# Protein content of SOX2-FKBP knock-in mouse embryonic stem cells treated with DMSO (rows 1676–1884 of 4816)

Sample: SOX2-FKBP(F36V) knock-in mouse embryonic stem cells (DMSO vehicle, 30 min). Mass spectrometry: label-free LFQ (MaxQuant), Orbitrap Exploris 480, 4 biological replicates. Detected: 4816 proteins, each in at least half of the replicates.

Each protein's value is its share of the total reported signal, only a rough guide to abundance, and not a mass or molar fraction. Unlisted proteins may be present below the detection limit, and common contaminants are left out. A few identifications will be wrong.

1676. Dad1 – Dolichyl-diphosphooligosaccharide--protein glycosyltransferase subunit DAD1	90 ppm
1677. Prrc2b – Protein PRRC2B	90 ppm
1678. Hexa – Beta-hexosaminidase subunit alpha	90 ppm
1679. Nol11 – Nucleolar protein 11	90 ppm
1680. Son – Protein SON	90 ppm
1681. Ccar1 – Cell division cycle and apoptosis regulator protein 1	90 ppm
1682. Clasp1 – CLIP-associating protein 1	90 ppm
1683. Metap1 – Methionine aminopeptidase 1	89 ppm
1684. Echdc2 – Enoyl-CoA hydratase domain-containing protein 2, mitochondrial	89 ppm
1685. Kif4 – Chromosome-associated kinesin KIF4	89 ppm
1686. Rfc5 – Replication factor C subunit 5	89 ppm
1687. Brd2 – Bromodomain-containing protein 2	89 ppm
1688. Mob1a/Mob1b – MOB kinase activator 1A	89 ppm
1689. Ptgr1 – Prostaglandin reductase 1	89 ppm
1690. Lage3 – EKC/KEOPS complex subunit Lage3	89 ppm
1691. Mrps9 – Small ribosomal subunit protein uS9m	89 ppm
1692. Coa7 – Cytochrome c oxidase assembly factor 7	89 ppm
1693. Rad50 – DNA repair protein RAD50	89 ppm
1694. Tmx3 – Protein disulfide-isomerase TMX3	89 ppm
1695. Cpne3 – Copine-3	89 ppm
1696. Rnf213 – E3 ubiquitin-protein ligase RNF213	89 ppm
1697. Txlna – Alpha-taxilin	89 ppm
1698. Sec11a – Signal peptidase complex catalytic subunit SEC11A	89 ppm
1699. Gfpt1 – Glutamine--fructose-6-phosphate aminotransferase [isomerizing] 1	89 ppm
1700. Uba6 – Ubiquitin-like modifier-activating enzyme 6	88 ppm
1701. Nup214 – Nuclear pore complex protein Nup214	88 ppm
1702. Trmt61a – tRNA (adenine(58)-N(1))-methyltransferase catalytic subunit TRMT61A	88 ppm
1703. Grsf1 – G-rich sequence factor 1	88 ppm
1704. Nol10 – Nucleolar protein 10	88 ppm
1705. Gemin5 – Gem-associated protein 5	88 ppm
1706. Hmmr – Hyaluronan mediated motility receptor	88 ppm
1707. Cdc73 – Parafibromin	88 ppm
1708. Snf8 – Vacuolar-sorting protein SNF8	88 ppm, seen in 3 of 4
1709. Fth1 – Ferritin heavy chain	88 ppm
1710. Eif2s3y – Eukaryotic translation initiation factor 2 subunit 3, Y-linked	87 ppm
1711. Utp6 – U3 small nucleolar RNA-associated protein 6 homolog	87 ppm
1712. Mbd3 – Methyl-CpG-binding domain protein 3	87 ppm
1713. Sart1 – U4/U6.U5 tri-snRNP-associated protein 1	87 ppm
1714. Wbp11 – WW domain-binding protein 11	87 ppm
1715. Txndc9 – Thioredoxin domain-containing protein 9	87 ppm
1716. Ago2 – Protein argonaute-2	87 ppm
1717. Lin7c – Protein lin-7 homolog C	87 ppm
1718. Smap – Small acidic protein	87 ppm
1719. Cdk7 – Cyclin-dependent kinase 7	87 ppm
1720. Sde2 – Splicing regulator SDE2	87 ppm
1721. Arhgef2 – Rho guanine nucleotide exchange factor 2	87 ppm
1722. Zranb2 – Zinc finger Ran-binding domain-containing protein 2	87 ppm
1723. Rnaseh2a – Ribonuclease H2 subunit A	87 ppm
1724. Sco1 – Protein SCO1 homolog, mitochondrial	87 ppm
1725. Ncbp2 – Nuclear cap-binding protein subunit 2	86 ppm
1726. Cbfb – Core-binding factor subunit beta	86 ppm
1727. Fip1l1 – Pre-mRNA 3'-end-processing factor FIP1	86 ppm
1728. Prkar2a – cAMP-dependent protein kinase type II-alpha regulatory subunit	86 ppm
1729. Taf7 – Transcription initiation factor TFIID subunit 7	86 ppm
1730. Kif11 – Kinesin-like protein KIF11	86 ppm
1731. Ncln – BOS complex subunit NCLN	86 ppm
1732. Icam1 – Intercellular adhesion molecule 1	86 ppm
1733. Usp39 – Ubiquitin carboxyl-terminal hydrolase 39	86 ppm
1734. Timm8b – Mitochondrial import inner membrane translocase subunit Tim8 B	86 ppm
1735. Ahctf1 – Protein ELYS	86 ppm
1736. Dynlrb1 – Dynein light chain roadblock-type 1	86 ppm, seen in 3 of 4
1737. Cotl1 – Coactosin-like protein	86 ppm
1738. Dbnl – Drebrin-like protein	86 ppm
1739. Pgp – Glycerol-3-phosphate phosphatase	86 ppm
1740. Kif15 – Kinesin-like protein KIF15	86 ppm
1741. Srbd1 – S1 RNA-binding domain-containing protein 1	86 ppm
1742. Mlec – Malectin	86 ppm
1743. Rbm26 – RNA-binding protein 26	86 ppm
1744. Eif2b4 – Translation initiation factor eIF2B subunit delta	86 ppm
1745. Rnaseh2c – Ribonuclease H2 subunit C	86 ppm
1746. Cip2a – Protein CIP2A	86 ppm
1747. Mta1 – Metastasis-associated protein MTA1	86 ppm
1748. Actr1a – Alpha-centractin	86 ppm
1749. Ugdh – UDP-glucose 6-dehydrogenase	85 ppm
1750. Adnp – Activity-dependent neuroprotector homeobox protein	85 ppm
1751. Kgd4 – Alpha-ketoglutarate dehydrogenase component 4	85 ppm
1752. Champ1 – Chromosome alignment-maintaining phosphoprotein 1	85 ppm
1753. Mad1l1 – Mitotic spindle assembly checkpoint protein MAD1	85 ppm
1754. Slc39a4 – Zinc transporter ZIP4	85 ppm
1755. Ly75 – Lymphocyte antigen 75	85 ppm
1756. Ezh2 – Histone-lysine N-methyltransferase EZH2	85 ppm
1757. Kmt2a – Histone-lysine N-methyltransferase 2A	85 ppm
1758. Spag7 – Sperm-associated antigen 7	85 ppm
1759. Carnmt1 – Carnosine N-methyltransferase	85 ppm
1760. Me2 – NAD-dependent malic enzyme, mitochondrial	85 ppm
1761. Lsm7 – U6 snRNA-associated Sm-like protein LSm7	85 ppm, seen in 3 of 4
1762. Iqgap2 – Ras GTPase-activating-like protein IQGAP2	85 ppm
1763. Cluh – Clustered mitochondria protein homolog	85 ppm
1764. Chlsn – Cholesin	85 ppm
1765. Igf2bp2 – Insulin-like growth factor 2 mRNA-binding protein 2	84 ppm
1766. Capns1 – Calpain small subunit 1	84 ppm
1767. Rab35 – Ras-related protein Rab-35	84 ppm
1768. Ppp4r2 – Serine/threonine-protein phosphatase 4 regulatory subunit 2	84 ppm
1769. Atad1 – Outer mitochondrial transmembrane helix translocase	84 ppm
1770. Elavl2/Elavl4 – ELAV-like protein 2	84 ppm
1771. Mapk3 – Mitogen-activated protein kinase 3	84 ppm
1772. Efl1 – Elongation factor-like GTPase 1	84 ppm
1773. Pitpna – Phosphatidylinositol transfer protein alpha isoform	84 ppm
1774. Ap1s1 – AP-1 complex subunit sigma-1A	84 ppm
1775. Fam98b – Protein FAM98B	84 ppm
1776. Gfus – GDP-L-fucose synthase	84 ppm
1777. Myo1c – Unconventional myosin-Ic	84 ppm
1778. Kif2c – Kinesin-like protein KIF2C	84 ppm
1779. Rer1 – Protein RER1	83 ppm
1780. Fcf1 – rRNA-processing protein FCF1 homolog	83 ppm
1781. Jade1 – Protein Jade-1	83 ppm
1782. Ubr4 – E3 ubiquitin-protein ligase UBR4	83 ppm
1783. Ndufa5 – NADH dehydrogenase [ubiquinone] 1 alpha subcomplex subunit 5	83 ppm
1784. Map2k2 – Dual specificity mitogen-activated protein kinase kinase 2	83 ppm
1785. Trip10 – Cdc42-interacting protein 4	83 ppm
1786. Mdc1 – Mediator of DNA damage checkpoint protein 1	83 ppm
1787. Dctn6 – Dynactin subunit 6	83 ppm
1788. Tpmt – Thiopurine S-methyltransferase	83 ppm
1789. Chmp2a – Charged multivesicular body protein 2a	83 ppm
1790. Kit – Mast/stem cell growth factor receptor Kit	83 ppm
1791. Cul3 – Cullin-3	83 ppm
1792. Ddx47 – Probable ATP-dependent RNA helicase DDX47	83 ppm
1793. Kifc1 – Kinesin-like protein KIFC1	83 ppm
1794. Phax – Phosphorylated adapter RNA export protein	83 ppm
1795. Cdc45 – Cell division control protein 45 homolog	82 ppm
1796. Eif2d – Eukaryotic translation initiation factor 2D	82 ppm
1797. Rbpj – Recombining binding protein suppressor of hairless	82 ppm
1798. Cnot9 – CCR4-NOT transcription complex subunit 9	82 ppm
1799. Polr1a – DNA-directed RNA polymerase I subunit RPA1	82 ppm
1800. Ppp1r7 – Protein phosphatase 1 regulatory subunit 7	82 ppm
1801. Hmgb3 – High mobility group protein B3	82 ppm
1802. Ssu72 – RNA polymerase II subunit A C-terminal domain phosphatase SSU72	82 ppm
1803. Srp54 – Signal recognition particle subunit SRP54	82 ppm
1804. Lmna – Prelamin-A/C	82 ppm
1805. Srprb – Signal recognition particle receptor subunit beta	82 ppm
1806. Fbxo22 – F-box only protein 22	82 ppm
1807. Csnk1a1 – Casein kinase I isoform alpha	82 ppm
1808. Atrx – Transcriptional regulator ATRX	82 ppm
1809. Ppp6r3 – Serine/threonine-protein phosphatase 6 regulatory subunit 3	82 ppm
1810. Ist1 – IST1 homolog	82 ppm
1811. Tpm1 – Tropomyosin alpha-1 chain	82 ppm
1812. Rnf17 – RING finger protein 17	81 ppm
1813. Znf106 – Zinc finger protein 106	81 ppm
1814. Nop53 – Ribosome biogenesis protein NOP53	81 ppm
1815. Ankrd17 – Ankyrin repeat domain-containing protein 17	81 ppm
1816. Heatr3 – HEAT repeat-containing protein 3	81 ppm
1817. Myo1b – Unconventional myosin-Ib	81 ppm
1818. Sec23ip – SEC23-interacting protein	81 ppm
1819. Hmgcl – Hydroxymethylglutaryl-CoA lyase, mitochondrial	81 ppm
1820. Wdr33 – pre-mRNA 3' end processing protein WDR33	81 ppm
1821. Zc3h14 – Zinc finger CCCH domain-containing protein 14	81 ppm
1822. Rptor – Regulatory-associated protein of mTOR	81 ppm
1823. Ccdc86 – Coiled-coil domain-containing protein 86	81 ppm
1824. Eif1a – Eukaryotic translation initiation factor 1A	81 ppm, seen in 3 of 4
1825. Creld2 – Protein disulfide isomerase Creld2	81 ppm
1826. Ipo11 – Importin-11	81 ppm
1827. Afdn – Afadin	80 ppm
1828. Ubr7 – Putative E3 ubiquitin-protein ligase UBR7	80 ppm
1829. Atp6v1f – V-type proton ATPase subunit F	80 ppm
1830. Sec23b – Protein transport protein Sec23B	80 ppm
1831. Cab39 – Calcium-binding protein 39	80 ppm
1832. Dhx29 – ATP-dependent RNA helicase DHX29	80 ppm
1833. Gnl2 – Nucleolar GTP-binding protein 2	80 ppm
1834. Prim1 – DNA primase small subunit	80 ppm
1835. Ep400 – E1A-binding protein p400	80 ppm
1836. Dhcr24 – Delta(24)-sterol reductase	80 ppm
1837. Aatf – Protein AATF	80 ppm
1838. Guk1 – Guanylate kinase	80 ppm
1839. Src – Proto-oncogene tyrosine-protein kinase Src	80 ppm
1840. Rbm22 – Pre-mRNA-splicing factor RBM22	80 ppm
1841. Xab2 – Pre-mRNA-splicing factor SYF1	80 ppm
1842. Afg3l2 – Mitochondrial inner membrane m-AAA protease component AFG3L2	80 ppm
1843. Acat1 – Acetyl-CoA acetyltransferase, mitochondrial	80 ppm
1844. Rab5b – Ras-related protein Rab-5B	80 ppm
1845. Ndufa9 – NADH dehydrogenase [ubiquinone] 1 alpha subcomplex subunit 9, mitochondrial	80 ppm
1846. Uap1l1 – UDP-N-acetylhexosamine pyrophosphorylase-like protein 1	80 ppm
1847. Ube4b – Ubiquitin conjugation factor E4 B	80 ppm
1848. Mlf2 – Myeloid leukemia factor 2	79 ppm
1849. Exosc1 – Exosome complex component CSL4	79 ppm
1850. Dhps – Deoxyhypusine synthase	79 ppm
1851. Pfdn6 – Prefoldin subunit 6	79 ppm
1852. Lpcat1 – Lysophosphatidylcholine acyltransferase 1	79 ppm
1853. Fblim1 – Filamin-binding LIM protein 1	79 ppm
1854. Dlg1 – Disks large homolog 1	79 ppm
1855. Mtpn – Myotrophin	79 ppm
1856. Baz1b – Tyrosine-protein kinase BAZ1B	79 ppm
1857. Acyp1 – Acylphosphatase-1	79 ppm, seen in 3 of 4
1858. Sra1 – Steroid receptor RNA activator 1	79 ppm
1859. Ckap5 – Cytoskeleton-associated protein 5	79 ppm
1860. Luc7l2 – Putative RNA-binding protein Luc7-like 2	79 ppm
1861. Polr1c – DNA-directed RNA polymerases I and III subunit RPAC1	79 ppm
1862. Kif23 – Kinesin-like protein KIF23	79 ppm
1863. Bri3bp – BRI3-binding protein	79 ppm, seen in 3 of 4
1864. H1-0 – Histone H1.0	79 ppm
1865. Ndufs1 – NADH-ubiquinone oxidoreductase 75 kDa subunit, mitochondrial	79 ppm
1866. Oga – Protein O-GlcNAcase	79 ppm
1867. Cstf2 – Cleavage stimulation factor subunit 2	78 ppm
1868. Cryzl1 – Quinone oxidoreductase-like protein 1	78 ppm
1869. Dnajb1 – DnaJ homolog subfamily B member 1	78 ppm
1870. Aldh4a1 – Delta-1-pyrroline-5-carboxylate dehydrogenase, mitochondrial	78 ppm
1871. Cox7c – Cytochrome c oxidase subunit 7C, mitochondrial	78 ppm, seen in 3 of 4
1872. Reps1 – RalBP1-associated Eps domain-containing protein 1	78 ppm
1873. Dhodh – Dihydroorotate dehydrogenase (quinone), mitochondrial	78 ppm
1874. Rbm27 – RNA-binding protein 27	78 ppm
1875. Agps – Alkyldihydroxyacetonephosphate synthase, peroxisomal	78 ppm
1876. Dlgap5 – Disks large-associated protein 5	78 ppm
1877. Yap1 – Transcriptional coactivator YAP1	78 ppm
1878. Mphosph10 – U3 small nucleolar ribonucleoprotein protein MPP10	78 ppm
1879. Mrpl15 – Large ribosomal subunit protein uL15m	78 ppm
1880. Xpot – Exportin-T	78 ppm
1881. Spin1 – Spindlin-1	78 ppm
1882. Clns1a – Methylosome subunit pICln	78 ppm
1883. Bola1 – BolA-like protein 1	77 ppm
1884. Eef2k – Eukaryotic elongation factor 2 kinase	77 ppm